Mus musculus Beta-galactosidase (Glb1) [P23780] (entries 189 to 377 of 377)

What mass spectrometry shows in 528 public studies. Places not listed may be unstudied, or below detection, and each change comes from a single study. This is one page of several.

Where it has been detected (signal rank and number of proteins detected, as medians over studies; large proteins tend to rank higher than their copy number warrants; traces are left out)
  dorsal root ganglion | no. 3200 of 7900 (3 studies, 1000 to 3200)
  forebrain excitatory neurons | no. 2500 of 4700 (1 study)
  pluripotent stem cells | no. 3100 of 7000 (1 study)
  mesangial cells | no. 2200 of 3500 (1 study)
  cortical thymic epithelial cells | no. 2000 of 2900 (1 study)
  bone marrow monocytes | no. 2400 of 4100 (1 study)
  gastric epithelial cells | no. 2500 of 4400 (1 study)
  lung adenocarcinoma cells | no. 2800 of 5500 (1 study)
  aorta | no. 2600 of 4600 (2 studies, 2000 to 3100)
  fetal liver HSPCs | no. 2300 of 3800 (1 study)
  hypothalamus | no. 3100 of 6700 (4 studies, 3000 to 4000)
  spleen B cells | no. 3000 of 5900 (2 studies, 2900 to 3000)
  midbrain | no. 2800 of 5100 (1 study)
  Hepa 1-6 cells | no. 3100 of 6100 (2 studies, 2800 to 3300)
  brain | no. 3000 of 6000 (26 studies, middle half 2600 to 3700)
  cerebral cortex | no. 3200 of 6800 (7 studies, 1300 to 3900)
  neuroblastoma tumor | no. 3600 of 8200 (2 studies, 2600 to 4700)
  cardiomyocytes | no. 3100 of 5800 (2 studies, 2700 to 3500)
  heart | no. 3000 of 5200 (8 studies, middle half 2700 to 3400)
  small cell lung cancer cells | no. 3100 of 5700 (1 study)
  embryo head | no. 3600 of 7400 (1 study)
  retina | no. 3400 of 6700 (4 studies, 3200 to 4200)
  CGR8 cells | no. 3300 of 6000 (1 study)
  right atrium | no. 3100 of 5500 (2 studies, 2500 to 3700)
  activated B cells | no. 3700 of 7800 (2 studies, 3000 to 4500)
  cortical GFP-negative cells | no. 2700 of 3900 (2 studies, 2200 to 3100)
  paw skin | no. 3500 of 6900 (2 studies, 2900 to 4200)
  left atrium | no. 3100 of 5300 (2 studies, 2500 to 3700)
  prefrontal cortex | no. 3400 of 6300 (2 studies, 2800 to 4000)
  left ventricle | no. 3000 of 5000 (2 studies, 2500 to 3500)
  kidney medullary cells | no. 2800 of 4200 (1 study)
  iKras PDAC cells | no. 3200 of 5100 (1 study)
  neural progenitor cells | no. 3000 of 4600 (2 studies, 1500 to 4600)
  diaphragm | no. 3500 of 6100 (1 study)
  MEF cells | no. 3200 of 5100 (1 study)
  B cells | no. 3800 of 6800 (2 studies, 3600 to 3900)
  ML-1 cells | no. 4100 of 7000 (1 study)
  pancreatic epithelial cells | no. 3600 of 5400 (1 study)
  nucleus accumbens | no. 3700 of 5400 (1 study)
  E0771 cells | no. 4100 of 6000 (1 study)
  striatum | no. 4900 of 7800 (3 studies, 3100 to 5300)
  posterior presomitic mesoderm | no. 4900 of 7400 (1 study)
  anterior presomitic mesoderm | no. 5000 of 7500 (1 study)
  somites | no. 5000 of 7500 (1 study)

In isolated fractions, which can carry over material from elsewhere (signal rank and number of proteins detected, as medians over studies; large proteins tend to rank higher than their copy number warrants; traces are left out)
  9091 pancreatic cancer cells, culture medium | no. 210 of 2700 (1 study)
  brain endothelial cells, extracellular vesicles | no. 320 of 4900 (1 study)
  cortical neurons, membranes | no. 240 of 1900 (1 study)
  kidney tubular epithelial cells, mitochondria | no. 210 of 1400 (1 study)
  fibroblasts, culture medium | no. 270 of 1900 (2 studies, 160 to 380)
  bone marrow, membranes | no. 750 of 8500 (1 study)
  8661 pancreatic cancer cells, culture medium | no. 440 of 2600 (1 study)
  bone marrow-derived macrophages, culture medium | no. 300 of 1200 (1 study)
  gonadal white adipocytes, culture medium | no. 750 of 6900 (1 study)
  cancer-associated fibroblasts, culture medium | no. 550 of 3400 (1 study)
  reprogrammed hepatocytes, culture medium | no. 410 of 1700 (1 study)
  kidney, extracted fraction | no. 480 of 2300 (1 study)
  mesothelial cells, membranes | no. 980 of 6000 (1 study)
  primary myoblasts, cytoplasm | no. 800 of 3800 (1 study)
  bone marrow, cytoplasm | no. 1100 of 7300 (1 study)
  brain, extracellular vesicles | no. 820 of 3700 (1 study)
  brain microvessels, microvascular fragments | no. 1400 of 9100 (1 study)
  T-cell blasts, exosomes | no. 860 of 3100 (1 study)
  hepatic stellate cells, cytosol | no. 880 of 3100 (1 study)
  bone marrow neutrophils, neutrophil extracellular traps | no. 1100 of 4600 (1 study)
  MH-S cells, extracellular vesicles | no. 1100 of 4300 (1 study)
  embryonic fibroblasts, membranes | no. 1000 of 3700 (1 study)
  astrocytes, culture medium | no. 1000 of 3400 (1 study)
  liver, cytoplasm | no. 1500 of 6600 (1 study)
  C2C12 cells, cytoplasm | no. 1600 of 6900 (1 study)
  cerebral cortex, synaptosomes | no. 2400 of 8100 (1 study)

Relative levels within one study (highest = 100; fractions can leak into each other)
  kidney 100, liver 52, brain 39
  lung 100, kidney 40, spleen 31, thymus 22
  cultured microglia 100, BV-2 cells 32, microglia 10
  kidney 100, liver 51, brain 37
  spleen 100, bone marrow 64, kidney 59, large intestine 58, down to brain 20
  sciatic nerve 100, dorsal root ganglion 77, dorsal spinal cord 52, paw skin 45
  fractions of 4T1 cells: motile vesicles 100, 2800 g pellet 13, blebbisomes 9, large extracellular vesicles 4, down to small extracellular vesicles 2

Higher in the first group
  quizartinib (24 h) vs untreated [mouse Ba/F3 cells expressing FLT3-ITD with the insertion in the juxtamembrane domain]: 1.9× (n=4)
  blastocyst vs full-grown oocyte [blastocysts from C57BL/6J female x PWK/PhJ male mice, cultured in vitro from 8-cell embryos vs full-grown oocytes of C57BL/6J female mice]: quantified only in Blastocyst (n=2)
  Zbed6 knockout vs wild type [C2C12 mouse myoblast cells]: 1.8×
  germ-free vs conventional microbiota [cecum of adult female C57BL/6J mice]: 1.5× (n=7)
  pexidartinib (PLX3397) microglia depletion vs untreated control [cerebrospinal fluid of 3-month-old C57BL/6J mice]: 2.1× (n=9)
  lysolecithin lesion at 7 dpi vs no injection [corpus callosum of mice]: 2.5× (n=4)
  lysolecithin lesion at 14 dpi vs no injection [corpus callosum of mice]: 2.5× (n=5)
  CYLD-deficient vs wild-type, day 3 of reprogramming [mouse embryonic fibroblasts and early iPSC colonies during reprogramming with Yamanaka factors]: 2.4× (n=3)
  Clpp knockout plus Lonp1 knockdown vs control [immortalized mouse embryonic fibroblasts]: 1.6× (n=3)
  Dmxl1 and Dmxl2 double knockout vs control sgRNA [conditioned Opti-MEM medium (secretome) of doxycycline-induced Cas9 mouse embryonic fibroblasts]: 11× (n=5)
  mTOR inhibitor (24 h) vs untreated [mouse E14 embryonic stem cells]: 2× (n=3)
  mTOR inhibitor (48 h) vs untreated [mouse E14 embryonic stem cells]: 2.2× (n=3)
  8 weeks high-fat diet vs 8 weeks regular chow [epididymal visceral white adipose tissue of mice]: 2.1× (n=5)
  4 weeks high-fat diet then 4 weeks chow vs 8 weeks regular chow [epididymal visceral white adipose tissue of mice]: 2.1× (n=5)
  medium from Atg7 knockout adipocytes vs medium from wild type adipocytes, both on high-fat diet [medium conditioned for 24 h by gonadal white adipose tissue adipocytes from high-fat-diet-fed mice]: 1.9× (n=4)
  heterozygous Chchd10 mutant knock-in vs wild type [heart tissue of mice]: 1.4× (n=4)
  high-fat diet alternating with ketogenic diet vs high-fat diet alone [liver of adult male C57BL/6J mice]: 1.6× (n=2)
  bleomycin vs saline, in Vcan heterozygous mice [lung tissue of mice]: 3.1× (n=3)
  p38a deletion (4-hydroxytamoxifen) vs ethanol vehicle [mouse mammary tumour cells with a conditional p38a (Mapk14) allele, SILAC-labelled cultures]: 1.8× (n=7)
  tirapazamine-resistant subline (kept in 5 µM tirapazamine) vs parental line [mouse MH22a hepatoma cells]: 1.3× (n=3)
  APP NL-G-F knock-in vs wild type, 12 months old [CD11b-positive microglia isolated from cerebrum of mice]: 2.6× (n=3)
  Cln3Δex7/8 homozygous vs control, at 12 months of age [acutely isolated (CD11b MACS) microglia from mice]: 1.9× (n=4)
  4F mini-oocytes (day 21) vs in vivo fully grown oocytes [oocyte-like cells (mini-oocytes) induced in culture from mouse embryonic stem cells vs fully grown oocytes collected from ovaries of mice]: 8.7× (n=3)
  8F mini-oocytes (day 21) vs in vivo fully grown oocytes [oocyte-like cells (mini-oocytes) induced in culture from mouse embryonic stem cells vs fully grown oocytes collected from ovaries of mice]: 8.8× (n=3)
  beta-cell Vps41 knockout vs floxed control [pancreatic islets of female mice]: 1.6× (n=3)
  Pkp2 conditional knockout vs control [right ventricle of mice]: 1.3× (n=5)
  4 weeks vs 1 week of age [spleen of C57BL/6J mice]: 2.1× (n=10)
  smooth muscle-specific LRP1 knockout vs wild type [superior mesenteric artery of 14-week-old mice]: quantified only in LRP1 knockout (n=4)
  hypoxia vs normoxia, wild type [murine T cells]: 1.7× (n=4)
  human aromatase overexpression (AROM+) vs wild type [testis of 11-month-old male mice]: 1.8× (n=3)
  Mov10l1 conditional knockout vs littermate control [testes of adult mice]: 3× (n=5)
  HDAC1 knockout vs wild type, under classical Th2 polarisation [in vitro polarised CD4+ T cells from spleen and lymph nodes of mice]: 1.6× (n=4)
  old (20 months) vs young (3 months) [ventricular septum of male C57BL/6J mice]: 1.5× (n=5)

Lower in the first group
  trametinib plus nintedanib (3 days) vs untreated [secreted proteins in concentrated culture supernatant of mouse 9091 pancreatic cancer cells]: 2.8× (n=3)
  trametinib plus nintedanib (7 days) vs untreated [secreted proteins in concentrated culture supernatant of mouse 9091 pancreatic cancer cells]: 2.1× (n=3)
  LPS + IL-4 stimulation vs naive [primary B cells from mouse lymph nodes, activated in culture]: 2.6× (n=3)
  activated vs naive [primary B cells from mouse lymph nodes]: 1.8× (n=3)
  LPS and IL-4 (24 h) vs naive [CD19+ B cells sorted from lymph nodes of adult C57BL/6 mice]: 1.5× (n=3)
  anti-IgM + anti-CD40 (40 h) vs naive [B cells purified from lymph nodes of adult C57BL/6 mice]: 1.6× (n=3)
  LPS (10 ng/ml, 24 h) vs untreated [bone marrow-derived macrophages differentiated in vitro with M-CSF from C57BL/6J mice]: 1.6× (n=4)
  CD3/CD28 stimulation for 48 h vs not stimulated, Foxk1 knockout [CD8+ T cells from wild-type mice]: 4.4× (n=4)
  DSS colitis vs untreated [FFPE colon tissue of mice]: 2× (n=3)
  Citrobacter rodentium infection (14 days) vs uninfected, in epithelial Dhps-deleted mice [isolated colonic epithelial cells of mice]: 2.1× (n=3)
  24 h of epiblast-like cell induction vs untreated [mouse embryonic stem cells (E14TG2a) differentiated towards epiblast-like cells]: 3.3× (n=4)
  48 h of epiblast-like cell induction vs untreated [mouse embryonic stem cells (E14TG2a) differentiated towards epiblast-like cells]: 17× (n=4)
  72 h of epiblast-like cell induction vs untreated [mouse embryonic stem cells (E14TG2a) differentiated towards epiblast-like cells]: 22× (n=4)
  serum/LIF steady state vs 2iL ground state [mouse E14Tg2a embryonic stem cells]: 13× (n=3)
  epiblast-like stem cells (72 h) vs 2iL ground state [mouse E14Tg2a embryonic stem cells]: 8.5× (n=3)
  2iL to serum/LIF for 1 day vs 2iL [mouse E14Tg2a embryonic stem cells]: 3.9× (n=3)
  2iL to serum/LIF for 3 days vs 2iL [mouse E14Tg2a embryonic stem cells]: 5.5× (n=3)
  2iL to serum/LIF for 7 days vs 2iL [mouse E14Tg2a embryonic stem cells]: 5.9× (n=3)
  NOD vs B6 strain background [mouse embryonic stem cell lines cultured in 2i medium without feeders]: 1.4× (n=9)
  epiblast-like cells (48 h differentiation) vs naive embryonic stem cells, both wild type [epiblast-like cells differentiated for 48 h from mouse J1 embryonic stem cells vs naive mouse J1 embryonic stem cells cultured in 2i/LIF]: 8.5× (n=3)
  48 h vs 0 h [mouse embryonic stem cell-derived gastruloids]: 2.1× (n=3)
  72 h vs 0 h [mouse embryonic stem cell-derived gastruloids]: 1.9× (n=3)
  96 h vs 0 h [mouse embryonic stem cell-derived gastruloids]: 1.9× (n=3)
  120 h vs 0 h [mouse embryonic stem cell-derived gastruloids]: 1.6× (n=3)
  CCDC134 knockout vs control sgRen [Hoxb8-immortalized myeloid progenitors from C57BL/6 mice differentiated into macrophages in culture]: 1.5× (n=4)
  LPS (6 h) vs untreated [immortalized mouse macrophages (wild type)]: 2.2× (n=3)
  LPS (24 h) vs untreated [immortalized mouse macrophages (wild type)]: 2× (n=3)
  LPS (6 h) vs untreated, in MARCKS knockout cells [immortalized mouse macrophages with CRISPR MARCKS knockout]: 2.6× (n=3)
  LPS (24 h) vs untreated, in MARCKS knockout cells [immortalized mouse macrophages with CRISPR MARCKS knockout]: 2.8× (n=3)
  Mycobacterium tuberculosis infection (MOI 5, 24 h) vs uninfected [J774.2 mouse macrophage cells]: 1.5× (n=3)
  DEN-induced tumor vs saline-treated liver [mitochondria isolated from liver of adult C3H/HeJ mice]: 3.6× (n=8)
  DEN-induced tumor vs nontumor tissue of DEN-treated mice [mitochondria isolated from liver of adult C3H/HeJ mice]: 1.8× (n=9)
  high-fat diet vs chow diet, both vehicle-treated [liver tissue of adult male C57BL/6N mice on a high-fat diet vs liver tissue of adult male C57BL/6N mice on a chow diet]: 1.7× (n=3)
  high-fat diet vs normal chow diet [liver of adult male C57BL/6J mice]: 2.6× (n=2)
  4 weeks vs 1 week of age [liver of C57BL/6J mice]: 1.7× (n=10)
  hepatocyte Tsc1 knockout vs wild type [livers of adult female mice after 24 h fasting]: 1.4× (n=4)
  hepatocyte Tsc1 knockout with RagA GTP vs wild type [livers of adult female mice after 24 h fasting]: 1.3× (n=4)
  liver-specific Lonp1 knockout vs wild type [liver of mice]: 1.5× (n=3)
  high-fat diet vs normal chow diet [liver of mice]: 1.6× (n=8)
  32 °C vs 37 °C, both in 350 mOsm/l medium [quiescent primary lung fibroblasts from mice, grown to confluence in culture]: 1.4× (n=2)
  low arginine vs normal arginine medium, both with GCN2iB [mouse MBEC4 brain microvascular endothelial cells]: 1.5× (n=3)
  monocytic MDSC vs TAM [purified monocytic myeloid-derived suppressor cells differentiated ex vivo from bone marrow of C57BL/6 mice vs ex vivo differentiated bone marrow-derived myeloid cells of C57BL/6 mice cultured in B16F0-MCSF conditioned medium]: 5× (n=3)
  CpG vs mock [MutuDC dendritic cell line from mouse]: 1.6× (n=3)
  valinomycin with oleic acid vs valinomycin alone [mouse NIH-3T3 fibroblasts]: quantified only in Valinomycin (n=3)
  BB94 vs DMSO [conditioned medium of cultured pancreatic cancer cells derived from KPCP mouse tumors]: 1.5× (n=3)
  14-week-old vs 4-week-old females [paw skin (dermis and epidermis) of C57BL/6J mice]: 1.8× (n=4)
  24 h 2D culture of primary hepatocytes vs whole liver [primary hepatocytes isolated from liver of adult male C57BL/6NTac mice and 2D-cultured vs liver of adult male C57BL/6NTac mice]: 3.6× (n=8)

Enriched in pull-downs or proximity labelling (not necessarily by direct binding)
  LysoTag lysosome IP vs mock IP, wild-type VPS35 [anti-HA pull-downs from immortalized mouse embryonic fibroblasts]: 35× (n=6)
  LysoTag lysosome IP vs mock IP, VPS35 D620N [anti-HA pull-downs from immortalized mouse embryonic fibroblasts]: 63× (n=6)
  LysoTag lysosome IP vs mock IP [anti-HA pull-downs from homozygous VPS35 D620N knock-in mouse embryonic fibroblasts]: 21× (n=6)
  TMEM192-3xHA Lyso-IP vs TMEM192-2xFlag control IP [lysosomal immunoprecipitates from doxycycline-inducible Cas9 mouse embryonic fibroblasts expressing TMEM192 tags]: 2.9× (n=4)
  HRP-coated bead phagosome labeling vs BSA-coated bead (no HRP) control [phagosome lumen proximity-labeling pull-downs from immortalized mouse bone marrow-derived macrophages]: quantified only in HRP bead (n=3)
  HRP-coated E. coli phagosome labeling vs unlabeled E. coli control [phagosome lumen proximity-labeling pull-downs from immortalized mouse bone marrow-derived macrophages]: quantified only in HRP E. coli (n=3)
  LysoTag (L+) lysosome IP vs control (L-) IP [lysosome immunoprecipitates from liver of adult mice]: 200× (n=3)
  TMEM192-3xHA anti-HA LysoIP vs untagged background, cells without human APOE [anti-HA lysosome immunoprecipitates from mouse Neuro-2a neuroblastoma cells]: 100× (n=3)
  TMEM192-3xHA anti-HA LysoIP vs untagged background, cells expressing human APOE3 [anti-HA lysosome immunoprecipitates from mouse Neuro-2a neuroblastoma cells]: 84× (n=3)
  TMEM192-3xHA anti-HA LysoIP vs untagged background, cells expressing human APOE4 [anti-HA lysosome immunoprecipitates from mouse Neuro-2a neuroblastoma cells]: 27× (n=3)

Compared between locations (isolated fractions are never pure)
  MoVes vs small EVs [extracellular vesicles from mouse 4T1 breast cancer cells]: 51× higher (n=3)
  MoVes vs large EVs [extracellular vesicles from mouse 4T1 breast cancer cells]: 20× higher (n=3)
  brain capillary fraction vs whole brain lysate [Mus musculus]: 2.9× higher (n=4)
  isolated brain endothelial cells vs full brain tissue [Mus musculus]: 3.2× higher (n=4)
  distal vs proximal colon epithelium [Mus musculus]: 1.7× higher (n=4)
  kidney vs brain [Mus musculus]: 2.6× higher (n=2)
  kidney vs liver, ZT4 [Mus musculus nuclear extract]: 2.4× higher (n=3)
  kidney vs liver, ZT7 [Mus musculus nuclear extract]: 2.4× higher (n=3)
  kidney vs liver, ZT10 [Mus musculus nuclear extract]: 3.3× higher (n=3)
  liver vs brain [Mus musculus]: 1.4× higher (n=2)
  lung vs kidney [Mus musculus]: 2.2× higher (n=3)
  lung vs liver, ZT10 [Mus musculus nuclear extract]: 1.8× lower (n=3)
  mesangial cells vs endothelial cells [Mus musculus]: 2.7× higher (n=5)
  nucleus vs cytosol [mouse neural stem cells]: 1.7× higher (n=4)
  sorted mast cells vs total peritoneal exudate cells [Mus musculus]: 2× higher (n=6)
  epithelial cell-enriched fraction vs whole jejunum tissue [Mus musculus]: 1.5× higher (n=9)
  TIS vs parental cell lysate [Mus musculus T-cell blasts]: 4.8× higher (n=3)
  exosomes vs parental cell lysate [Mus musculus T-cell blasts]: 9.3× higher (n=3)
  TIS vs parental cell lysate [Mus musculus T-cell blasts]: 11× higher (n=3)
  exosomes vs parental cell lysate [Mus musculus T-cell blasts]: 2.9× higher (n=3)
  thymus vs spleen [Mus musculus]: 1.6× lower (n=3)